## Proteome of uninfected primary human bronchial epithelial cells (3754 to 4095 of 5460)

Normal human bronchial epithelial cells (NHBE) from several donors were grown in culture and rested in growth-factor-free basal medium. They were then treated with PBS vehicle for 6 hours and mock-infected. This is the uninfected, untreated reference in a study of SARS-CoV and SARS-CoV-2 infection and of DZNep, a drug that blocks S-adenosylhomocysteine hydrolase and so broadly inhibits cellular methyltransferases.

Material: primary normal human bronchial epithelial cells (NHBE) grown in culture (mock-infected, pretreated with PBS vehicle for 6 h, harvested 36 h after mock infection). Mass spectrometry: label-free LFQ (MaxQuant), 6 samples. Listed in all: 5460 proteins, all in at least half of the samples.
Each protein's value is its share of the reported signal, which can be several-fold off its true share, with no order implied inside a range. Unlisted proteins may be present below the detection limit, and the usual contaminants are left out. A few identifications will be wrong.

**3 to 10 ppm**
Gene	Protein
ABCB7	Iron-sulfur clusters transporter ABCB7, mitochondrial
ABR	Active breakpoint cluster region-related protein
ABT1	Activator of basal transcription 1
ADAM8	Disintegrin and metalloproteinase domain-containing protein 8
AHCYL2	Adenosylhomocysteinase 3
ALG13	UDP-N-acetylglucosamine transferase subunit ALG13
ALG9	Alpha-1,2-mannosyltransferase ALG9
AMFR	E3 ubiquitin-protein ligase AMFR
ANAPC1	Anaphase-promoting complex subunit 1
ANAPC7	Anaphase-promoting complex subunit 7
ANKRD52	Serine/threonine-protein phosphatase 6 regulatory ankyrin repeat subunit C
AQR	RNA helicase aquarius
ARHGAP12	Rho GTPase-activating protein 12
ARHGAP27	Rho GTPase-activating protein 27
ARHGEF11	Rho guanine nucleotide exchange factor 11
ARL2BP	ADP-ribosylation factor-like protein 2-binding protein
ARVCF	Splicing regulator ARVCF
ASH2L	Set1/Ash2 histone methyltransferase complex subunit ASH2
ATP12A	Potassium-transporting ATPase alpha chain 2
ATP2C1	Calcium-transporting ATPase type 2C member 1
ATP5MF	ATP synthase F(0) complex subunit f, mitochondrial
ATP6AP2	Renin receptor
ATRN	Attractin
B3GAT3	Galactosylgalactosylxylosylprotein 3-beta-glucuronosyltransferase 3
B3GLCT	Beta-1,3-glucosyltransferase
B4GALT4	Beta-1,4-galactosyltransferase 4
BAK1	Bcl-2 homologous antagonist/killer
BAZ2A	Bromodomain adjacent to zinc finger domain protein 2A
BCAT1	Branched-chain-amino-acid aminotransferase, cytosolic
BCL9L	B-cell CLL/lymphoma 9-like protein
BIN1	Myc box-dependent-interacting protein 1
BLOC1S2	Biogenesis of lysosome-related organelles complex 1 subunit 2
BLOC1S4	Biogenesis of lysosome-related organelles complex 1 subunit 4
BMP2K	BMP-2-inducible protein kinase
BMS1	Ribosome biogenesis protein BMS1 homolog
BNIP3L	BCL2/adenovirus E1B 19 kDa protein-interacting protein 3-like
BUD31	Protein BUD31 homolog
C11orf54	Ester hydrolase C11orf54
CA13	Carbonic anhydrase 13
CARD19	Caspase recruitment domain-containing protein 19
CASC3	Protein CASC3
CCDC90B	Coiled-coil domain-containing protein 90B, mitochondrial
CCNK	Cyclin-K
CCS	Copper chaperone for superoxide dismutase
CDC26	Anaphase-promoting complex subunit CDC26
CDKN2AIP	CDKN2A-interacting protein
CFDP1	Craniofacial development protein 1
CHMP2B	Charged multivesicular body protein 2b
CHMP7	Charged multivesicular body protein 7
CIRBP	Cold-inducible RNA-binding protein
CLCN7	H(+)/Cl(-) exchange transporter 7
CLSTN1	Calsyntenin-1
CMTR2	Cap-specific mRNA (nucleoside-2'-O-)-methyltransferase 2
CNOT10	CCR4-NOT transcription complex subunit 10
CNOT7	CCR4-NOT transcription complex subunit 7
COL18A1	Collagen alpha-1(XVIII) chain
COPS7B	COP9 signalosome complex subunit 7b
COQ9	Ubiquinone biosynthesis protein COQ9, mitochondrial
CORO2A	Coronin-2A
COX6C	Cytochrome c oxidase subunit 6C
CPEB2	Cytoplasmic polyadenylation element-binding protein 2
CPNE8	Copine-8
CRB3	Protein crumbs homolog 3
CTSL	Procathepsin L
CUL5	Cullin-5
CUTC	Copper homeostasis protein cutC homolog
DCAKD	Dephospho-CoA kinase domain-containing protein
DCBLD1	Discoidin, CUB and LCCL domain-containing protein 1
DCTN5	Dynactin subunit 5
DDX47	Probable ATP-dependent RNA helicase DDX47
DDX56	Probable ATP-dependent RNA helicase DDX56
DEGS1	Sphingolipid delta(4)-desaturase DES1
DENND4C	DENN domain-containing protein 4C
DHRS9	Dehydrogenase/reductase SDR family member 9
DHX57	Putative ATP-dependent RNA helicase DHX57
DNAJB12	DnaJ homolog subfamily B member 12
DNASE2	Deoxyribonuclease-2-alpha
DNMBP	Dynamin-binding protein
DNTTIP2	Deoxynucleotidyltransferase terminal-interacting protein 2
DUS2	tRNA-dihydrouridine(20) synthase [NAD(P)+]-like
EBNA1BP2	Probable rRNA-processing protein EBP2
EHD3	EH domain-containing protein 3
EIF2B1	Translation initiation factor eIF2B subunit alpha
EIF4EBP2	Eukaryotic translation initiation factor 4E-binding protein 2
ELP3	Elongator complex protein 3
EML3	Echinoderm microtubule-associated protein-like 3
EPB41	Protein 4.1
ERBB2	Receptor tyrosine-protein kinase erbB-2
ESPN	Espin
FAM118B	Protein FAM118B
FAM136A	Protein FAM136A
FAM83F	Protein FAM83F
FBXO22	F-box only protein 22
FBXO3	F-box only protein 3
FBXO7	F-box only protein 7
FHIP2A	FHF complex subunit HOOK interacting protein 2A
FIP1L1	Pre-mRNA 3'-end-processing factor FIP1
FKBP11	Peptidyl-prolyl cis-trans isomerase FKBP11
FKBP14	Peptidyl-prolyl cis-trans isomerase FKBP14
FLOT1	Flotillin-1
FLRT3	Leucine-rich repeat transmembrane protein FLRT3
FXN	Frataxin, mitochondrial
GAB1	GRB2-associated-binding protein 1
GDAP2	Ganglioside-induced differentiation-associated protein 2
GDPD3	Lysophospholipase D GDPD3
GEMIN4	Gem-associated protein 4
GET4	Golgi to ER traffic protein 4 homolog
GNL2	Nucleolar GTP-binding protein 2
GPATCH8	G patch domain-containing protein 8
GPCPD1	Glycerophosphocholine phosphodiesterase GPCPD1
GPR107	Protein GPR107
GTF3C3	General transcription factor 3C polypeptide 3
HARS2	Histidine--tRNA ligase, mitochondrial
HIKESHI	Protein Hikeshi
HS2ST1	Heparan sulfate 2-O-sulfotransferase 1
IFNGR1	Interferon gamma receptor 1
IL36A	Interleukin-36 alpha
IMP3	U3 small nucleolar ribonucleoprotein protein IMP3
IMP4	U3 small nucleolar ribonucleoprotein protein IMP4
IMPACT	Protein IMPACT
INPP5K	Inositol polyphosphate 5-phosphatase K
INTS4	Integrator complex subunit 4
IP6K1	Inositol hexakisphosphate kinase 1
IPO13	Importin-13
ISOC2	Isochorismatase domain-containing protein 2
ITM2B	Integral membrane protein 2B
JMJD6	Bifunctional arginine demethylase and lysyl-hydroxylase JMJD6
JUNB	Transcription factor JunB
KANK1	KN motif and ankyrin repeat domain-containing protein 1
KLHL21	Kelch-like protein 21
KLK12	Kallikrein-12
KRTCAP3	Keratinocyte-associated protein 3
LANCL2	LanC-like protein 2
LARP7	La-related protein 7
LDAF1	Lipid droplet assembly factor 1
LIG3	DNA ligase 3
LMAN2L	VIP36-like protein
LMBRD1	Lysosomal cobalamin transport escort protein LMBD1
LPIN1	Phosphatidate phosphatase LPIN1
LSM4	U6 snRNA-associated Sm-like protein LSm4
LZTFL1	Leucine zipper transcription factor-like protein 1
MAN1A2	Mannosyl-oligosaccharide 1,2-alpha-mannosidase IB
MAP3K7	Mitogen-activated protein kinase kinase kinase 7
MARCHF5	E3 ubiquitin-protein ligase MARCHF5
MB21D2	Nucleotidyltransferase MB21D2
MCCC1	Methylcrotonoyl-CoA carboxylase subunit alpha, mitochondrial
MCM4	DNA replication licensing factor MCM4
MCM7	DNA replication licensing factor MCM7
MDC1	Mediator of DNA damage checkpoint protein 1
MED14	Mediator of RNA polymerase II transcription subunit 14
METTL1	tRNA (guanine-N(7)-)-methyltransferase
METTL13	eEF1A lysine and N-terminal methyltransferase
METTL2B/METTL2A	tRNA N(3)-cytidine methyltransferase METTL2B
MICU1	Calcium uptake protein 1, mitochondrial
MMP9	Matrix metalloproteinase-9
MOB3A	MOB kinase activator 3A
MOSPD2	Motile sperm domain-containing protein 2
MPG	DNA-3-methyladenine glycosylase
MRPL11	Large ribosomal subunit protein uL11m
MRPL20	Large ribosomal subunit protein bL20m
MRPL32	Large ribosomal subunit protein bL32m
MRPL43	Large ribosomal subunit protein mL43
MRPL57	Large ribosomal subunit protein mL63
MRPL58	Large ribosomal subunit protein mL62
MRPS10	Small ribosomal subunit protein uS10m
MSH6	DNA mismatch repair protein Msh6
MSTO1	Protein misato homolog 1
MT-ATP8	ATP synthase F(0) complex subunit 8
MTIF2	Translation initiation factor IF-2, mitochondrial
MTMR12	Myotubularin-related protein 12
MTRR	Methionine synthase reductase
MTSS2	Protein MTSS 2
MUC4	Mucin-4
NAA20	N-alpha-acetyltransferase 20
NADK2	NAD kinase 2, mitochondrial
NARS2	Asparaginyl-tRNA synthetase
NCAPD2	Condensin complex subunit 1
NCKIPSD	NCK-interacting protein with SH3 domain
NDUFA2	NADH dehydrogenase [ubiquinone] 1 alpha subcomplex subunit 2
NDUFB8	NADH dehydrogenase [ubiquinone] 1 beta subcomplex subunit 8, mitochondrial
NEBL	Nebulette
NECTIN2	Nectin-2
NEDD1	Protein NEDD1
NEK9	Serine/threonine-protein kinase Nek9
NFKBIE	NF-kappa-B inhibitor epsilon
NFXL1	NF-X1-type zinc finger protein NFXL1
NGDN	Neuroguidin
NISCH	Nischarin
NLRX1	NLR family member X1
NOB1	RNA-binding protein NOB1
NOCT	Nocturnin
NOL9	Polynucleotide 5'-hydroxyl-kinase NOL9
NRBP2	Nuclear receptor-binding protein 2
NUCKS1	Nuclear ubiquitous casein and cyclin-dependent kinase substrate 1
NUDT12	NAD-capped RNA hydrolase NUDT12
OCRL	Inositol polyphosphate 5-phosphatase OCRL
OSBPL11	Oxysterol-binding protein-related protein 11
OXLD1	Oxidoreductase-like domain-containing protein 1
OXSM	3-oxoacyl-[acyl-carrier-protein] synthase, mitochondrial
PARD6G	Partitioning defective 6 homolog gamma
PCCA	Propionyl-CoA carboxylase alpha chain, mitochondrial
PCDH1	Protocadherin-1
PDE4DIP	Myomegalin
PEX16	Peroxisomal membrane protein PEX16
PHAX	Phosphorylated adapter RNA export protein
PHLDA1	Pleckstrin homology-like domain family A member 1
PIH1D1	PIH1 domain-containing protein 1
PITPNM1	Membrane-associated phosphatidylinositol transfer protein 1
PJA2	E3 ubiquitin-protein ligase Praja-2
PLEKHM2	Pleckstrin homology domain-containing family M member 2
PLGRKT	Plasminogen receptor (KT)
POLR1G	DNA-directed RNA polymerase I subunit RPA34
POLR2I	DNA-directed RNA polymerase II subunit RPB9
PPFIBP2	Liprin-beta-2
PPIE	Peptidyl-prolyl cis-trans isomerase E
PPOX	Protoporphyrinogen oxidase
PPP1R11	E3 ubiquitin-protein ligase PPP1R11
PROCR	Endothelial protein C receptor
PROM2	Prominin-2
PRPF38A	Pre-mRNA-splicing factor 38A
PRSS22	Brain-specific serine protease 4
PRXL2B	Prostamide/prostaglandin F synthase
PTK2B	Protein-tyrosine kinase 2-beta
PTK6	Protein-tyrosine kinase 6
PTP4A1/PTP4A2	Protein tyrosine phosphatase type IVA 1
PTPN2	Tyrosine-protein phosphatase non-receptor type 2
PUM2	Pumilio homolog 2
QPCTL	Glutaminyl-peptide cyclotransferase-like protein
QSOX1	Sulfhydryl oxidase 1
QTRT2	Queuine tRNA-ribosyltransferase accessory subunit 2
RABGAP1L	Rab GTPase-activating protein 1-like
RAF1	RAF proto-oncogene serine/threonine-protein kinase
RASSF6	Ras association domain-containing protein 6
RBBP6	E3 ubiquitin-protein ligase RBBP6
RBM22	Pre-mRNA-splicing factor RBM22
RBM28	RNA-binding protein 28
RBM42	RNA-binding protein 42
RBM6	RNA-binding protein 6
RBMXL1	RNA binding motif protein, X-linked-like-1
RCC1L	RCC1-like G exchanging factor-like protein
REEP4	Receptor expression-enhancing protein 4
RELL1	RELT-like protein 1
RETREG2	Reticulophagy regulator 2
REXO4	RNA exonuclease 4
RFC5	Replication factor C subunit 5
RHEB	GTP-binding protein Rheb
RHOD	Rho-related GTP-binding protein RhoD
RIGI	Antiviral innate immune response receptor RIG-I
RNF167	E3 ubiquitin-protein ligase RNF167
RPRD2	Regulation of nuclear pre-mRNA domain-containing protein 2
RPS6KB1	Ribosomal protein S6 kinase beta-1
RPS6KB2	Ribosomal protein S6 kinase beta-2
RPTOR	Regulatory-associated protein of mTOR
RRM1	Ribonucleoside-diphosphate reductase large subunit
RTF1	RNA polymerase-associated protein RTF1 homolog
RWDD1	RWD domain-containing protein 1
SAA1	Serum amyloid A-1 protein
SACS	Sacsin
SCAF4	SR-related and CTD-associated factor 4
SCFD2	Sec1 family domain-containing protein 2
SCLY	Selenocysteine lyase
SCRN3	Secernin-3
SDAD1	Protein SDA1 homolog
SDE2	Splicing regulator SDE2
SDHC	Succinate dehydrogenase cytochrome b560 subunit, mitochondrial
SDK2	Protein sidekick-2
SEC14L1	SEC14-like protein 1
SEMA3C	Semaphorin-3C
SENP3	Sentrin-specific protease 3
SF3B6	Splicing factor 3B subunit 6
SGTB	Small glutamine-rich tetratricopeptide repeat-containing protein beta
SHROOM3	Protein Shroom3
SIL1	Nucleotide exchange factor SIL1
SIPA1	Signal-induced proliferation-associated protein 1
SLC1A4	Neutral amino acid transporter A
SLC38A10	Solute carrier family 38 member 10
SMAD5	Mothers against decapentaplegic homolog 5
SMC4	Structural maintenance of chromosomes protein 4
SMG1	Serine/threonine-protein kinase SMG1
SMYD2	N-lysine methyltransferase SMYD2
SNX4	Sorting nexin-4
SORT1	Sortilin
SOX8/SOX9	Transcription factor SOX-8
SPAG1	Sperm-associated antigen 1
STK25	Serine/threonine-protein kinase 25
STX17	Syntaxin-17
SUPV3L1	ATP-dependent RNA helicase SUPV3L1, mitochondrial
TANK	TRAF family member-associated NF-kappa-B activator
TBK1	Serine/threonine-protein kinase TBK1
TFB1M	Dimethyladenosine transferase 1, mitochondrial
TFPI2	Tissue factor pathway inhibitor 2
THEM6	Protein THEM6
THEMIS2	Protein THEMIS2
THOC1	THO complex subunit 1
THOC5	THO complex subunit 5
THOC7	THO complex subunit 7
TIMM29	Mitochondrial import inner membrane translocase subunit Tim29
TLE5	TLE family member 5
TMEM106B	Transmembrane protein 106B
TMEM184B	Transmembrane protein 184B
TMF1	TATA element modulatory factor
TMUB1	Transmembrane and ubiquitin-like domain-containing protein 1
TMX4	Thioredoxin-related transmembrane protein 4
TNRC6B	Trinucleotide repeat-containing gene 6B protein
TRAPPC13	Trafficking protein particle complex subunit 13
TRIM32	E3 ubiquitin-protein ligase TRIM32
TRIM33	E3 ubiquitin-protein ligase TRIM33
TSC1	Hamartin
TTC9	Tetratricopeptide repeat protein 9A
TUBGCP4	Gamma-tubulin complex component 4
TXNRD2	Thioredoxin reductase 2, mitochondrial
UBASH3B	Ubiquitin-associated and SH3 domain-containing protein B
UBE2B	Ubiquitin-conjugating enzyme E2 B
UBE2J1	Ubiquitin-conjugating enzyme E2 J1
UBE2L6	Ubiquitin/ISG15-conjugating enzyme E2 L6
UBE2Q1	Ubiquitin-conjugating enzyme E2 Q1
UBL5	Ubiquitin-like protein 5
UBR2	E3 ubiquitin-protein ligase UBR2
UNC13B	Protein unc-13 homolog B
UPF2	Regulator of nonsense transcripts 2
VIRMA	Protein virilizer homolog
VPS39	Vam6/Vps39-like protein
VRK1	Serine/threonine-protein kinase VRK1
WAPL	Wings apart-like protein homolog
WDR36	WD repeat-containing protein 36
WDR75	WD repeat-containing protein 75
WIPI1	WD repeat domain phosphoinositide-interacting protein 1
WIPI2	WD repeat domain phosphoinositide-interacting protein 2
WRNIP1	ATPase WRNIP1
WWTR1	WW domain-containing transcription regulator protein 1
XIAP	E3 ubiquitin-protein ligase XIAP
YEATS4	YEATS domain-containing protein 4
YY1	Transcriptional repressor protein YY1
ZC3H7A	Zinc finger CCCH domain-containing protein 7A
ZCCHC8	Zinc finger CCHC domain-containing protein 8
ZFYVE1	Zinc finger FYVE domain-containing protein 1
ZMYM2	Zinc finger MYM-type protein 2
ZNF330	Zinc finger protein 330
ZNF451	E3 SUMO-protein ligase ZNF451
ZNF579	Zinc finger protein 579
ZNF766	Zinc finger protein 766
ZSWIM8	Zinc finger SWIM domain-containing protein 8